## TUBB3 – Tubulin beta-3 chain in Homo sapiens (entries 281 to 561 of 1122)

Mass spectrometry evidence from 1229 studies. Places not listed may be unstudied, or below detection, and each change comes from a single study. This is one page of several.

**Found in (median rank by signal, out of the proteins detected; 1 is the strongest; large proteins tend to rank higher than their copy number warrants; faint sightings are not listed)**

  U251 cells | no. 620 of 5400 (3 studies, 480 to 780)
  A549 cells (Homo sapiens with Human adenovirus C serotype 5) | no. 630 of 5600 (1 study)
  EGI-1 cells | no. 640 of 5800 (1 study)
  coronary artery smooth muscle cells | no. 510 of 3600 (2 studies, 430 to 590)
  mesenchymal stem cells | no. 600 of 5100 (4 studies, 450 to 3500)
  HSB-2 cells | no. 490 of 3300 (1 study)
  dermal lymphatic endothelial cells | no. 580 of 4600 (1 study)
  OVCAR-8 cells | no. 670 of 6000 (3 studies, 93 to 840)
  vertebra bone marrow | no. 640 of 5400 (1 study)
  HFFF2 cells | no. 710 of 6700 (1 study)
  RD cells (Homo sapiens with Enterovirus A71) | no. 440 of 2600 (1 study)
  sonicate fluid | no. 450 of 2700 (1 study)
  NCI-H1568 cells | no. 740 of 7200 (1 study)
  liver endothelial cells | no. 810 of 8400 (1 study)
  coronary artery endothelial cells | no. 490 of 3100 (3 studies, 230 to 1500)
  HUVEC | no. 690 of 6000 (7 studies, 160 to 1400)
  HepG2 cells | no. 670 of 5700 (20 studies, middle half 500 to 1500)
  SK-MEL-28 cells | no. 750 of 7000 (2 studies, 710 to 790)
  embryoid bodies | no. 790 of 7200 (1 study)
  PC-3 cells | no. 700 of 5800 (8 studies, middle half 170 to 880)
  HCCLM3 cells | no. 720 of 5800 (1 study)
  differentiated neural progenitor cells | no. 730 of 5900 (1 study)
  A1847 cells | no. 630 of 4400 (1 study)
  colorectal cancer organoids | no. 750 of 6200 (3 studies, 180 to 2300)
  EBC-1 cells | no. 670 of 5000 (2 studies, 340 to 1000)
  PANC-1 and stellate cell co-culture | no. 450 of 2200 (1 study)
  epidermis of skin equivalent | no. 580 of 3700 (1 study)
  MCF7 cells | no. 610 of 4000 (33 studies, middle half 280 to 990)
  trophectoderm stem cells | no. 540 of 3000 (1 study)
  HCT116 cells | no. 720 of 5400 (30 studies, middle half 550 to 1300)
  SUM159PT cells | no. 730 of 5600 (6 studies, 280 to 1400)
  DLD-1 cells | no. 610 of 3800 (9 studies, middle half 530 to 1200)
  WM239A cells | no. 830 of 7200 (1 study)
  amniotic fluid cells | no. 520 of 2700 (1 study)
  bone marrow mesenchymal stromal cells | no. 690 of 4800 (2 studies, 510 to 870)
  adipocytes | no. 610 of 3700 (2 studies, 320 to 910)
  trophectoderm-like cells | no. 930 of 8600 (1 study)
  iPSC-derived astrocytes | no. 830 of 6800 (3 studies, 160 to 2400)
  brain endothelial cells | no. 930 of 8500 (1 study)
  HFFF2 cells (Homo sapiens with Human betaherpesvirus 5) | no. 830 of 6800 (1 study)
  bronchial epithelial cells | no. 620 of 3700 (3 studies, 220 to 1500)
  induced pluripotent stem cells | no. 850 of 7000 (20 studies, middle half 470 to 1200)
  H460 cells | no. 560 of 3000 (1 study)
  iPSC-derived astrocytes (Homo sapiens with JC polyomavirus) | no. 900 of 7600 (1 study)
  endothelial colony forming cells | no. 940 of 8300 (1 study)
  heart | no. 680 of 4200 (3 studies, 280 to 1500)
  HEK293A cells | no. 690 of 4400 (1 study)
  hepatocyte-like cells | no. 600 of 3300 (1 study)
  OECM-1 cells | no. 880 of 6700 (1 study)
  Huh7 cells (Homo sapiens with Zika virus) | no. 460 of 1800 (1 study)
  cancer-associated fibroblasts | no. 890 of 6700 (2 studies, 240 to 1500)
  SCC13 cells | no. 720 of 4400 (1 study)
  MDA-MB-436 cells | no. 440 of 1600 (1 study)
  HFF-1 cells (Homo sapiens with Human betaherpesvirus 5) | no. 790 of 5100 (1 study)
  astrocytes (Homo sapiens with Severe acute respiratory syndrome coronavirus 2) | no. 830 of 5600 (1 study)
  JSQ-3 cells | no. 640 of 3300 (1 study)
  NT2 cells | no. 880 of 6100 (2 studies, 520 to 1200)
  A549-ACE2 cells | no. 840 of 5400 (2 studies, 380 to 1300)
  22Rv1 cells | no. 810 of 5100 (9 studies, middle half 280 to 2000)
  HAP1 cells | no. 960 of 7000 (11 studies, middle half 440 to 1800)
  trophoblast stem cells | no. 760 of 4400 (1 study)
  iPSC-derived cardiomyocytes | no. 890 of 6000 (7 studies, 29 to 1900)
  iPSC-derived neuronal cells | no. 1000 of 7600 (1 study)
  cholangiocytes | no. 1000 of 7500 (1 study)
  air-liquid interface bronchial epithelial cultures (Homo sapiens with Rhinovirus C) | no. 510 of 1900 (1 study)
  iPS cells | no. 680 of 3400 (5 studies, 360 to 1300)
  ERα-CALUX cells | no. 810 of 4700 (1 study)
  Caki-1 cells | no. 560 of 2200 (3 studies, 240 to 750)
  carotid artery | no. 550 of 2200 (1 study)
  H292 cells | no. 490 of 1700 (1 study)
  glioblastoma primary cells | no. 670 of 3200 (1 study)
  LN-18 cells | no. 560 of 2300 (1 study)
  A549 cells (Homo sapiens with Simian adenovirus Y25 with Severe acute respiratory syndrome coronavirus 2) | no. 950 of 6400 (1 study)
  T24 cells | no. 790 of 4400 (4 studies, 300 to 1600)
  bone marrow-derived mesenchymal stromal cells | no. 300 of 650 (1 study)
  SW620 cells | no. 850 of 5000 (6 studies, 32 to 1900)
  liver | no. 820 of 4700 (10 studies, middle half 390 to 1600)
  SW480 cells | no. 990 of 6700 (8 studies, middle half 640 to 1500)
  lung tumor | no. 840 of 4700 (5 studies, 95 to 2900)
  hepatic progenitor cells | no. 700 of 3400 (1 study)
  SW480 and SW620 cells | no. 740 of 3700 (1 study)
  cardiac organoids | no. 890 of 5200 (2 studies, 66 to 1700)
  UM-UC-3 cells | no. 790 of 4100 (2 studies, 640 to 940)
  semen | no. 520 of 1800 (1 study)
  BLM cells | no. 1100 of 7700 (1 study)
  U2OS cells | no. 860 of 4800 (18 studies, middle half 640 to 1900)
  synovial fibroblasts | no. 790 of 4100 (2 studies, 260 to 1300)
  HCC38 cells | no. 380 of 960 (1 study)
  Patu-T cells | no. 650 of 2800 (1 study)
  Ewing sarcoma xenograft tumors (Homo sapiens with Mus musculus) | no. 930 of 5600 (1 study)
  BT40 cells | no. 850 of 4600 (1 study)
  451Lu cells | no. 790 of 4000 (1 study)
  SNU-387 cells | no. 1000 of 6300 (2 studies, 740 to 1200)
  HSMM-C3 cells | no. 800 of 4100 (1 study)
  SK-OV-3 cells | no. 830 of 4400 (4 studies, 420 to 1400)
  Caki-2 cells | no. 580 of 2100 (2 studies, 510 to 640)
  Huh7 cells (Homo sapiens with Poliovirus) | no. 530 of 1800 (1 study)
  GSC456 glioblastoma stem cells | no. 1100 of 7000 (1 study)
  OVCAR-3 cells | no. 1100 of 7300 (3 studies, 470 to 2800)
  ARPE-19 cells | no. 1000 of 6600 (2 studies, 540 to 1500)
  astrocytes (Homo sapiens with Human immunodeficiency virus 1 with Severe acute respiratory syndrome coronavirus 2) | no. 960 of 5600 (1 study)
  Huh7 cells | no. 1100 of 7200 (11 studies, middle half 710 to 2800)
  pancreatic tumor stroma | no. 570 of 1900 (1 study)
  DKFZ-BT66 cells | no. 980 of 5700 (1 study)
  vertebra | no. 980 of 5700 (1 study)
  AMO-1 cells | no. 950 of 5300 (1 study)
  aortic endothelial cells | no. 1000 of 6100 (2 studies, 920 to 1100)
  cardiac microtissue | no. 760 of 3300 (1 study)
  pancreatic tumor | no. 670 of 2600 (3 studies, 250 to 820)
  metastatic pancreatic ductal adenocarcinoma tumor | no. 1100 of 7000 (1 study)
  exocrine pancreas | no. 1100 of 6700 (1 study)
  intestinal epithelial cell monolayers | no. 1000 of 5500 (1 study)
  pelvis bone marrow | no. 1000 of 5500 (1 study)
  MDA-MB-231 cells | no. 910 of 4500 (35 studies, middle half 390 to 1800)
  2-cell embryo | no. 1100 of 6100 (1 study)
  MCF10A cells | no. 810 of 3400 (11 studies, middle half 470 to 1100)
  hTERT RPE-1 cells | no. 1200 of 7100 (3 studies, 17 to 1800)
  placenta barrier model | no. 1200 of 7000 (1 study)
  podocytes | no. 720 of 2700 (2 studies, 110 to 1300)
  glioblastoma | no. 820 of 3400 (8 studies, middle half 160 to 1400)
  WI-38 cells | no. 700 of 2500 (1 study)
  WPMY-1 cells | no. 780 of 3100 (1 study)
  glioblastoma stem cells | no. 760 of 2900 (2 studies, 240 to 1300)
  dental pulp | no. 420 of 870 (1 study)
  endothelial cells | no. 730 of 2700 (2 studies, 570 to 890)
  HCT-15 cells | no. 1100 of 5900 (2 studies, 72 to 2100)
  prostate cancer cells | no. 1300 of 8400 (2 studies, 21 to 2600)
  ovarian tumor | no. 1200 of 7300 (3 studies, 1200 to 2000)
  mitral valve | no. 780 of 3000 (1 study)
  aortic valve | no. 890 of 3800 (1 study)
  pancreatic cancer cell lines | no. 860 of 3500 (1 study)
  cultured cancer cells | no. 1300 of 8300 (1 study)
  A673 cells | no. 1100 of 5900 (2 studies, 190 to 2000)
  brown adipocytes | no. 800 of 3100 (1 study)
  A549-ACE2 cells (Homo sapiens with Severe acute respiratory syndrome coronavirus 2) | no. 1100 of 5700 (3 studies, 330 to 4400)
  3D bone model | no. 850 of 3300 (1 study)
  pancreatic islets | no. 1100 of 5200 (2 studies, 320 to 1800)
  HCC1937 cells | no. 940 of 4100 (1 study)
  2102Ep cells | no. 840 of 3200 (1 study)
  SK-MEL-147 cells | no. 1300 of 8000 (1 study)
  SaOS-2 cells | no. 1200 of 7000 (1 study)
  MFM223 and MDA-MB-231 cells | no. 1200 of 6900 (1 study)
  HPAC cells | no. 980 of 4300 (2 studies, 690 to 1300)
  prostate | no. 1000 of 4700 (2 studies, 140 to 1900)
  liver sinusoidal endothelial cells | no. 1200 of 6800 (1 study)
  IGROV1 cells | no. 1100 of 5200 (1 study)
  PC-3 and PC-3M cells | no. 780 of 2600 (1 study)
  RH36 cells | no. 1000 of 4300 (1 study)
  melanoma tumor | no. 800 of 2700 (1 study)
  EA.hy926 cells | no. 1400 of 7900 (2 studies, 1200 to 1500)
  iPSC-derived midbrain dopaminergic neurons | no. 1300 of 6800 (2 studies, 21 to 2500)
  HK-2 cells (Homo sapiens with Severe acute respiratory syndrome coronavirus 2) | no. 1000 of 4300 (1 study)
  germinal vesicle oocytes | no. 1200 of 6000 (1 study)
  BEAS-2B cells | no. 1100 of 5100 (2 studies, 940 to 1300)
  embryonic stem cells | no. 1300 of 7100 (6 studies, 170 to 3700)
  keratinocytes | no. 1000 of 4000 (5 studies, 170 to 1900)
  A-498 cells | no. 1200 of 5300 (2 studies, 600 to 1800)
  lung | no. 920 of 3200 (6 studies, 120 to 1600)
  SKOV3-IP1 cells | no. 1300 of 6300 (1 study)
  H1944 cells | no. 860 of 2700 (1 study)
  JeKo-1 cells | no. 1300 of 5500 (1 study)
  HPDE cells | no. 860 of 2500 (1 study)
  hepatic stellate cells | no. 1400 of 6400 (1 study)
  iPSC-derived cardiac cells | no. 1400 of 6800 (1 study)
  testicular peritubular cells | no. 870 of 2600 (2 studies, 770 to 970)
  bone marrow plasma cells | no. 1100 of 3900 (1 study)
  lentoid bodies | no. 1600 of 8700 (1 study)
  saliva (microbial community with Homo sapiens) | no. 650 of 1400 (1 study)
  microglia | no. 1500 of 7200 (1 study)
  LX-2 cells | no. 1500 of 7300 (2 studies, 1400 to 1600)
  SQ20B cells | no. 1000 of 3200 (1 study)
  CFPAC-1 cells | no. 830 of 2200 (2 studies, 620 to 1000)
  aortic smooth muscle cells | no. 1300 of 5300 (1 study)
  Calu-3 cells (Homo sapiens with Severe acute respiratory syndrome coronavirus 2) | no. 1500 of 7400 (4 studies, 920 to 2100)
  skull | no. 1300 of 5100 (1 study)
  MRC-5 cells (Homo sapiens with Simian adenovirus Y25 with Severe acute respiratory syndrome coronavirus 2) | no. 1400 of 5900 (1 study)
  Huh7 cells (Homo sapiens with Dengue virus) | no. 770 of 1800 (1 study)
  SW1990 cells | no. 1500 of 7000 (1 study)
  urinary bladder | no. 1000 of 3100 (2 studies, 570 to 1400)
  epidermal keratinocytes | no. 990 of 2900 (3 studies, 250 to 1200)
  92-1 cells | no. 1000 of 2900 (1 study)
  epidermis | no. 790 of 1900 (1 study)
  NB1 cells | no. 1700 of 8300 (2 studies, 520 to 2900)
  HaCaT cells | no. 890 of 2300 (10 studies, middle half 500 to 1100)
  AsPC-1 cells | no. 1500 of 6700 (1 study)
  breast | no. 960 of 2600 (3 studies, 42 to 2200)
  mammary epithelial and breast cancer cell lines | no. 1200 of 4300 (1 study)
  C-28/I2 cells | no. 1200 of 3800 (1 study)
  colorectal adenoma | no. 1500 of 6300 (2 studies, 160 to 2900)
  SF188 cells | no. 1000 of 2800 (1 study)
  UPMM2 cells | no. 1100 of 3000 (1 study)
  HFF cells infected with parasites (Toxoplasma gondii with Homo sapiens) | no. 1200 of 4000 (1 study)
  meninges | no. 1000 of 2800 (2 studies, 270 to 1800)
  granulosa cells | no. 1200 of 4000 (4 studies, 850 to 2100)
  tumor interstitial fluid | no. 930 of 2200 (1 study)
  N/TERT keratinocytes | no. 1300 of 4700 (1 study)
  oral squamous cell carcinoma tissue | no. 810 of 1700 (1 study)
  gingival crevicular fluid (Homo sapiens with microbial community) | no. 980 of 2500 (1 study)
  skull bone marrow | no. 1300 of 4300 (1 study)
  HGEK-16 gingival keratinocytes (Homo sapiens with Aggregatibacter actinomycetemcomitans) | no. 1100 of 3300 (1 study)
  HGEK-16 gingival keratinocytes (Homo sapiens with Aggregatibacter aphrophilus with Aggregatibacter actinomycetemcomitans) | no. 1200 of 3300 (1 study)
  KMS-34 cells | no. 1400 of 4700 (1 study)
  KYSE-270 cells | no. 1800 of 8300 (1 study)
  OE33 cells | no. 1400 of 4600 (2 studies, 790 to 1900)
  Calu-3 cells | no. 1700 of 7400 (2 studies, 930 to 2500)
  MV4-11 cells | no. 1700 of 7000 (4 studies, 1200 to 2700)
  SW48 cells | no. 1200 of 3400 (1 study)
  lymphoma cell lines | no. 1900 of 9100 (1 study)
  lung microvascular endothelial cells | no. 1400 of 4600 (1 study)
  colorectal tumor | no. 1300 of 4000 (5 studies, 880 to 1900)
  OE19 cells | no. 1200 of 3200 (1 study)
  pelvis | no. 1500 of 5400 (1 study)
  HGEK-16 gingival keratinocytes (Homo sapiens with Aggregatibacter aphrophilus) | no. 1200 of 3300 (1 study)
  ovarian carcinoma | no. 1400 of 4400 (1 study)
  BxPC-3 cells | no. 1100 of 2800 (4 studies, 33 to 1400)
  exocrine pancreas parenchyma | no. 1600 of 5900 (1 study)
  duodenum | no. 760 of 1300 (2 studies, 570 to 960)
  SGBS preadipocytes | no. 1100 of 2600 (1 study)
  pancreatic tumor epithelium | no. 1200 of 3200 (1 study)
  SUIT-2 cells | no. 1000 of 2300 (2 studies, 800 to 1200)
  thyroid gland | no. 1300 of 4000 (1 study)
  Burkitt lymphoma tumor | no. 1500 of 4900 (1 study)
  ventricular zone | no. 1100 of 2600 (1 study)
  Capan-2 cells | no. 1300 of 3700 (2 studies, 920 to 1700)
  AC16 cells (Homo sapiens with Severe acute respiratory syndrome coronavirus 2) | no. 1400 of 4400 (1 study)
  K562 cells | no. 1600 of 5600 (17 studies, middle half 1300 to 2800)
  Ishikawa cells | no. 1600 of 5400 (2 studies, 1500 to 1700)
  CuFi-5 cells | no. 1300 of 3700 (1 study)
  HGEK-16 gingival keratinocytes | no. 1200 of 3100 (1 study)
  urothelial tumor cells | no. 1300 of 3700 (1 study)
  H4 neuroglioma cells | no. 1300 of 3500 (1 study)
  internal thoracic artery endothelial cells | no. 1200 of 3000 (1 study)
  BPH1 cells | no. 890 of 1600 (1 study)
  NCH82 cells | no. 1100 of 2600 (1 study)
  LP-1 cells | no. 2000 of 8100 (1 study)
  blood neutrophils | no. 1500 of 4100 (4 studies, 250 to 2000)
  pluripotent stem cells | no. 1700 of 5600 (1 study)
  A549-hACE2 cells (Homo sapiens with Severe acute respiratory syndrome coronavirus 2) | no. 1900 of 6700 (1 study)
  iPSC-derived podocytes | no. 1300 of 3400 (1 study)
  UMRC-2 cells | no. 1100 of 2400 (1 study)
  MKN cells | no. 1100 of 2200 (1 study)
  urothelial tumoroids | no. 1400 of 3800 (1 study)
  SU.86.86 cells | no. 2000 of 7900 (1 study)
  NCI-H2030 cells | no. 1700 of 5600 (2 studies, 130 to 3300)
  liver metastasis | no. 1900 of 7000 (1 study)
  OKF6/TERT1 cells | no. 1500 of 4100 (1 study)
  gastric cancer cell lines | no. 2000 of 7500 (1 study)
  chorionic villi | no. 920 of 1500 (1 study)
  A549-hACE2 cells | no. 1900 of 6700 (1 study)
  ES-2 cells | no. 1700 of 4800 (1 study)
  HEK293T cells | no. 1800 of 6000 (26 studies, middle half 980 to 2300)
  kidney organoids | no. 1500 of 3800 (2 studies, 420 to 2500)
  gastric tumor tissue | no. 920 of 1500 (1 study)
  blastocyst | no. 1800 of 5800 (1 study)
  pancreatic stellate cells | no. 1600 of 4200 (1 study)
  PL45 cells | no. 1200 of 2500 (1 study)
  MEL202 R625G-DEG cells | no. 2100 of 7900 (1 study)
  Hs 766T cells | no. 1200 of 2400 (2 studies, 990 to 1400)
  metastatic tumor | no. 1100 of 2100 (1 study)
  pericytes (Homo sapiens with Severe acute respiratory syndrome coronavirus 2) | no. 2000 of 6500 (1 study)
  PEO1 cells | no. 1900 of 6300 (1 study)
  pericytes (Homo sapiens with Human immunodeficiency virus 1 with Severe acute respiratory syndrome coronavirus 2) | no. 2000 of 6500 (1 study)
  pancreas | no. 1700 of 4500 (5 studies, 360 to 2100)
  LNCaP cells | no. 1900 of 6000 (5 studies, 810 to 3000)
  NIH:OVCAR-3 cells | no. 1800 of 4900 (1 study)
  pericytes | no. 2000 of 6500 (1 study)
  temporal artery | no. 1600 of 4200 (1 study)
  epithelium overlying fibroblastic foci | no. 1300 of 2500 (1 study)
  dermal microvascular endothelial cells | no. 2000 of 6500 (1 study)
  fibroblastic foci | no. 1300 of 2700 (1 study)
  Huh1 cells | no. 1900 of 5900 (2 studies, 41 to 3800)
  SNU-423 cells | no. 2100 of 6600 (1 study)
  small airway | no. 1300 of 2600 (1 study)
  stem cell-derived cardiomyocyte aggregates | no. 1600 of 4000 (1 study)
  MDA-MB-231-LM2 cells | no. 1900 of 5600 (1 study)
  PNT1A cells | no. 1900 of 5300 (1 study)
  meningioma | no. 1200 of 2100 (1 study)
  H226 cells | no. 1400 of 3100 (1 study)
  Caco-2 cells (Homo sapiens with Severe acute respiratory syndrome coronavirus 2) | no. 1900 of 5200 (3 studies, 1500 to 2900)
  prostate tumor xenograft | no. 1000 of 1500 (1 study)
  Caco-2 cells | no. 2100 of 6800 (3 studies, 1900 to 3200)